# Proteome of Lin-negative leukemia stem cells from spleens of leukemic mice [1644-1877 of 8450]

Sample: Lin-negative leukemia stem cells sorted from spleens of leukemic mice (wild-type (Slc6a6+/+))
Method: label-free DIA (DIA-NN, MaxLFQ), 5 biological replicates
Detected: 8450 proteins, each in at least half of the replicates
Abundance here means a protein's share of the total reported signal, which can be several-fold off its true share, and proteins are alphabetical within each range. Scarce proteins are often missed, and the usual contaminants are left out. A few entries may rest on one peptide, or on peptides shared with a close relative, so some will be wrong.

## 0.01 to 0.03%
Acyp1 – Acylphosphatase-1
Adam10 – Disintegrin and metalloproteinase domain-containing protein 10
Adrm1 – Proteasomal ubiquitin receptor ADRM1
Akap8 – A-kinase anchor protein 8
Aldh16a1 – Aldehyde dehydrogenase family 16 member A1
Arrb2 – Beta-arrestin-2
Asph – Aspartyl/asparaginyl beta-hydroxylase
Asrgl1 – Isoaspartyl peptidase/L-asparaginase
Atg3 – Ubiquitin-like-conjugating enzyme ATG3
Baz1a – Bromodomain adjacent to zinc finger domain protein 1A
Bcap29 – B-cell receptor-associated protein 29
Brd4 – Bromodomain-containing protein 4
Btf3l4 – Transcription factor BTF3 homolog 4
Cbr1 – Carbonyl reductase [NADPH] 1
Cdk4 – Cyclin-dependent kinase 4
Chmp2a – Charged multivesicular body protein 2a
Chrac1 – Chromatin accessibility complex protein 1
Cmpk1 – UMP-CMP kinase
Cnot10 – CCR4-NOT transcription complex subunit 10
Copz1 – Coatomer subunit zeta-1
Coro2a – Coronin-2A
Cpne1 – Copine-1
Cpt1a – Carnitine O-palmitoyltransferase 1, liver isoform
Creb1 – Cyclic AMP-responsive element-binding protein 1
Cst7 – Cystatin-F
Cul3 – Cullin-3
Cul4a – Cullin-4A
Cybc1 – Cytochrome b-245 chaperone 1
Cyfip1 – Cytoplasmic FMR1-interacting protein 1
Dad1 – Dolichyl-diphosphooligosaccharide--protein glycosyltransferase subunit DAD1
Ddx10 – Probable ATP-dependent RNA helicase DDX10
Derl1 – Derlin-1
Dlgap5 – Disks large-associated protein 5
Dnaja3 – DnaJ homolog subfamily A member 3, mitochondrial
Dock8 – Dedicator of cytokinesis protein 8
Dr1 – Protein Dr1
Dync1li1 – Cytoplasmic dynein 1 light intermediate chain 1
Eif2b5 – Translation initiation factor eIF2B subunit epsilon
Enah – Protein enabled homolog
Eny2 – Transcription and mRNA export factor ENY2
Etv6 – Transcription factor ETV6
Fanci – Fanconi anemia group I protein homolog
Fdps – Farnesyl pyrophosphate synthase
FRRS1 – Ferric-chelate reductase 1
Fut8 – Alpha-(1,6)-fucosyltransferase
Gcdh – Glutaryl-CoA dehydrogenase, mitochondrial
Gemin5 – Gem-associated protein 5
Gfus – GDP-L-fucose synthase
Glb1 – Beta-galactosidase
Gpd2 – Glycerol-3-phosphate dehydrogenase, mitochondrial
Grwd1 – Glutamate-rich WD repeat-containing protein 1
Gyg1 – Glycogenin-1
Hat1 – Histone acetyltransferase type B catalytic subunit
Hibadh – 3-hydroxyisobutyrate dehydrogenase, mitochondrial
Iap – IgE-binding protein
Icam2 – Intercellular adhesion molecule 2
Itpa – Inosine triphosphate pyrophosphatase
Kpna1 – Importin subunit alpha-5
Larp7 – La-related protein 7
Letm1 – Mitochondrial proton/calcium exchanger protein
Lnpep – Leucyl-cystinyl aminopeptidase
Lpcat3 – Lysophospholipid acyltransferase 5
Lrrc47 – Leucine-rich repeat-containing protein 47
Man2b1 – Lysosomal alpha-mannosidase
Mcmbp – Mini-chromosome maintenance complex-binding protein
Mecr – Enoyl-[acyl-carrier-protein] reductase, mitochondrial
Metap1 – Methionine aminopeptidase 1
Mfap1a/Mfap1b – Microfibrillar-associated protein 1A
Mpc1 – Mitochondrial pyruvate carrier 1
Mphosph10 – U3 small nucleolar ribonucleoprotein protein MPP10
Mrpl10 – Large ribosomal subunit protein uL10m
Mrpl11 – Large ribosomal subunit protein uL11m
Mrpl9 – Large ribosomal subunit protein bL9m
Mtch1 – Mitochondrial carrier homolog 1
Naa40 – N-alpha-acetyltransferase 40
Nae1 – NEDD8-activating enzyme E1 regulatory subunit
Naga – Alpha-N-acetylgalactosaminidase
Nampt – Nicotinamide phosphoribosyltransferase
Ncapd2 – Condensin complex subunit 1
Ndufb5 – NADH dehydrogenase [ubiquinone] 1 beta subcomplex subunit 5, mitochondrial
Ndufb6 – NADH dehydrogenase [ubiquinone] 1 beta subcomplex subunit 6
Ngdn – Neuroguidin
Nle1 – Notchless protein homolog 1
Nol9 – Polynucleotide 5'-hydroxyl-kinase NOL9
Nostrin – Nostrin
Npepps – Puromycin-sensitive aminopeptidase
Nup160 – Nuclear pore complex protein Nup160
Nup214 – Nuclear pore complex protein Nup214
Pbdc1 – Protein PBDC1
Pcca – Propionyl-CoA carboxylase alpha chain, mitochondrial
Pdk3 – [Pyruvate dehydrogenase (acetyl-transferring)] kinase isozyme 3, mitochondrial
Pnkp – Bifunctional polynucleotide phosphatase/kinase
Pnpt1 – Polyribonucleotide nucleotidyltransferase 1, mitochondrial
Pold1 – DNA polymerase delta catalytic subunit
Pole3 – DNA polymerase epsilon subunit 3
Pom121 – Nuclear envelope pore membrane protein POM 121
Ppp2r1b – Serine/threonine-protein phosphatase 2A 65 kDa regulatory subunit A beta isoform
Ppp3ca – Protein phosphatase 3 catalytic subunit alpha
Ppp6r1 – Serine/threonine-protein phosphatase 6 regulatory subunit 1
Prpf38a – Pre-mRNA-splicing factor 38A
Prpsap1 – Phosphoribosyl pyrophosphate synthase-associated protein 1
Ptgr2 – Prostaglandin reductase 2
Pwp1 – Periodic tryptophan protein 1 homolog
Rab21 – Ras-related protein Rab-21
Rab44 – Ras-related protein Rab-44
Rcl1 – RNA 3'-terminal phosphate cyclase-like protein
Reep5 – Receptor expression-enhancing protein 5
Riox2 – Ribosomal oxygenase 2
Rnpep – Aminopeptidase B
Scamp3 – Secretory carrier-associated membrane protein 3
Sdcbp – Syntenin-1
Serf2 – Small EDRK-rich factor 2
Sptbn1 – Spectrin beta chain, non-erythrocytic 1
Sptlc2 – Serine palmitoyltransferase 2
Srsf4 – Serine/arginine-rich splicing factor 4
Syk – Tyrosine-protein kinase SYK
Tf – Serotransferrin
Tk1 – Thymidine kinase, cytosolic
Tma16 – Translation machinery-associated protein 16
Trip13 – Pachytene checkpoint protein 2 homolog
Trir – Telomerase RNA component interacting RNase
Trmt2a – tRNA (uracil-5-)-methyltransferase homolog A
Tsnax – Translin-associated protein X
Tsr1 – Pre-rRNA-processing protein TSR1 homolog
Txlna – Alpha-taxilin
Txndc17 – Thioredoxin domain-containing protein 17
Txndc5 – Thioredoxin domain-containing protein 5
Ufc1 – Ubiquitin-fold modifier-conjugating enzyme 1
Ufm1 – Ubiquitin-fold modifier 1
Usp9x – Ubiquitin carboxyl-terminal hydrolase 9X
Xrcc6 – X-ray repair cross-complementing protein 6
Zc3h15 – Zinc finger CCCH domain-containing protein 15
Zfr – Zinc finger RNA-binding protein
Znf593 – Zinc finger protein 593

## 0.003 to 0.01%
Aatf – Protein AATF
Acsl5 – Long-chain-fatty-acid--CoA ligase 5
Add3 – Gamma-adducin
Afg3l2 – Mitochondrial inner membrane m-AAA protease component AFG3L2
Ahctf1 – Protein ELYS
Alox5ap – Arachidonate 5-lipoxygenase-activating protein
Arfgef1 – Brefeldin A-inhibited guanine nucleotide-exchange protein 1
Atr – Serine/threonine-protein kinase ATR
B4galnt1 – Beta-1,4 N-acetylgalactosaminyltransferase 1
Ccdc9 – Coiled-coil domain-containing protein 9
Cers6 – Ceramide synthase 6
Cherp – Calcium homeostasis endoplasmic reticulum protein
Cltb – Clathrin light chain B
Cog6 – Conserved oligomeric Golgi complex subunit 6
Copg2 – Coatomer subunit gamma-2
Crkl – Crk-like protein
Ddx20 – Probable ATP-dependent RNA helicase DDX20
Ddx54 – ATP-dependent RNA helicase DDX54
Ddx56 – Probable ATP-dependent RNA helicase DDX56
Dnajc3 – DnaJ homolog subfamily C member 3
Drg2 – Developmentally-regulated GTP-binding protein 2
Edc4 – Enhancer of mRNA-decapping protein 4
Emc1 – ER membrane protein complex subunit 1
Eps15l1 – Epidermal growth factor receptor substrate 15-like 1
Erlin2 – Erlin-2
Exoc4 – Exocyst complex component 4
Exosc6 – Exosome complex component MTR3
Fam98b – Protein FAM98B
Fdxr – NADPH:adrenodoxin oxidoreductase, mitochondrial
Flii – Protein flightless-1 homolog
Gatad2b – Transcriptional repressor p66-beta
Ginm1 – Glycoprotein integral membrane protein 1
Gk – Glycerol kinase
Glipr2 – Golgi-associated plant pathogenesis-related protein 1
Gmds – GDP-mannose 4,6 dehydratase
Gmpr2 – GMP reductase 2
Gnb1 – Guanine nucleotide-binding protein G(I)/G(S)/G(T) subunit beta-1
Got1 – Aspartate aminotransferase, cytoplasmic
Gtf2e1 – General transcription factor IIE subunit 1
H2-Q8 – H-2 class I histocompatibility antigen, Q8 alpha chain
Hras – GTPase HRas
Itgal – Integrin alpha-L
Itgb1 – Integrin beta-1
Itgb3 – Integrin beta-3
Iws1 – Protein IWS1 homolog
Jmjd1c – Probable JmjC domain-containing histone demethylation protein 2C
Kpna6 – Importin subunit alpha-7
Las1l – Ribosomal biogenesis protein LAS1L
Lcmt1 – Leucine carboxyl methyltransferase 1
Lypla2 – Acyl-protein thioesterase 2
Magt1 – Dolichyl-diphosphooligosaccharide--protein glycosyltransferase subunit MAGT1
Mcm10 – Protein MCM10 homolog
Mettl16 – RNA N(6)-adenosine-methyltransferase METTL16
Mical1 – [F-actin]-monooxygenase MICAL1
Morf4l2 – Mortality factor 4-like protein 2
Mrps27 – Small ribosomal subunit protein mS27
Mrps6 – Small ribosomal subunit protein bS6m
Naa25 – N-alpha-acetyltransferase 25, NatB auxiliary subunit
Ncstn – Nicastrin
Nln – Neurolysin, mitochondrial
Nsa2 – Ribosome biogenesis protein NSA2 homolog
Nup107 – Nuclear pore complex protein Nup107
Nup85 – Nuclear pore complex protein Nup85
Oxa1l – Mitochondrial inner membrane protein OXA1L
Parn – Poly(A)-specific ribonuclease PARN
Pdcd5 – Programmed cell death protein 5
Pdxk – Pyridoxal kinase
Pfdn1 – Prefoldin subunit 1
Pgam5 – Serine/threonine-protein phosphatase PGAM5, mitochondrial
Phax – Phosphorylated adapter RNA export protein
Pigt – GPI-anchor transamidase component PIGT
Pld3 – 5'-3' exonuclease PLD3
Pno1 – RNA-binding protein PNO1
Pold2 – DNA polymerase delta subunit 2
Ppme1 – Protein phosphatase methylesterase 1
Ppp1r8 – Nuclear inhibitor of protein phosphatase 1
Preb – Guanine nucleotide-exchange factor SEC12
Prxl2a – Peroxiredoxin-like 2A
Psme3ip1 – PSME3-interacting protein
Q9D937 – Uncharacterized protein C11orf98 homolog
Rbm27 – RNA-binding protein 27
Rbm42 – RNA-binding protein 42
Rcor1 – REST corepressor 1
Rrp7a – Ribosomal RNA-processing protein 7 homolog A
Rtf1 – RNA polymerase-associated protein RTF1 homolog
Serpinb6 – Serpin B6
Slx9 – Ribosome biogenesis protein SLX9 homolog
Snx1 – Sorting nexin-1
Stat1 – Signal transducer and activator of transcription 1
Stxbp2 – Syntaxin-binding protein 2
Tap1 – Antigen peptide transporter 1
Tfam – Transcription factor A, mitochondrial
Tmem33 – Transmembrane protein 33
Tram1 – Translocating chain-associated membrane protein 1
Trmt112 – Multifunctional methyltransferase subunit TRM112-like protein
Ttc4 – Tetratricopeptide repeat protein 4
Utp18 – U3 small nucleolar RNA-associated protein 18 homolog
Wapl – Wings apart-like protein homolog
Wbp2 – WW domain-binding protein 2
Ykt6 – Synaptobrevin homolog YKT6